Homo sapiens TP53INP2 Tumor protein p53-inducible nuclear protein 2

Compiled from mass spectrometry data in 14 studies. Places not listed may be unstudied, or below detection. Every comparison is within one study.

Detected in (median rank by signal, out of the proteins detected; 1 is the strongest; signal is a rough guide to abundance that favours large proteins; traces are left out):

- Merkel cell carcinoma xenograft tumor (Homo sapiens with Mus musculus) | #4600 of 11000 (1 study)
- cholangiocytes | #4300 of 7500 (1 study)
- monocyte-derived macrophages | #4000 of 5800 (1 study)
- HepG2 cells | #4800 of 7300 (1 study)
- PSN1 cells | #5400 of 8900 (1 study)
- iPSC-derived neuronal cells | #5300 of 7600 (1 study)

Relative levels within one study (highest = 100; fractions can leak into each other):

- SK-BR-3 cells 100, HCC1569 cells 12, LCC2 cells 9, HCC1187 cells 6, down to HCC1954 cells 2
- HCC1419 cells 100, HCC1143 cells 61, T47D cells 44, BT-20 cells 31, down to MCF7 cells 10

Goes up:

- human A375 melanoma cells | vemurafenib (24 h) vs untreated | 7.2× (n=3)
- human HepG2 hepatoma cells | acetaminophen plus interleukin-6 vs interleukin-6 alone | quantified only in IL-6 + APAP (n=3)
- human HepG2 hepatoma cells | acetaminophen vs DMSO vehicle | quantified only in APAP (n=3)
- human HMC3 microglial cells | Torin2 (24 h) vs DMSO | 3.6× (n=3)
- human SU-DHL-6 diffuse large B cell lymphoma cells | DOT1L inhibitor plus EZH2 inhibitor vs DMSO | 1.6× (n=4)

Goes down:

- human HMC3 microglial cells | narciclasine (24 h) vs DMSO | 2.3× (n=3)
- human induced pluripotent stem cells 201B7 vs human dermal fibroblasts HDF1388 in culture | iPSC 201B7 vs parental dermal fibroblasts | quantified only in Fibroblasts (n=3)
- in vitro differentiated human SGBS adipocytes | 10 µM TCBPA vs DMSO (4 days) | 2× (n=4)

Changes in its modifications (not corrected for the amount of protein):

- K165 ubiquitylation (GlyGly on lysine) (Q8IXH6): left atrial appendage tissue of patients undergoing cardiac valve surgery | atrial fibrillation vs sinus rhythm | 4.6× higher (n=3)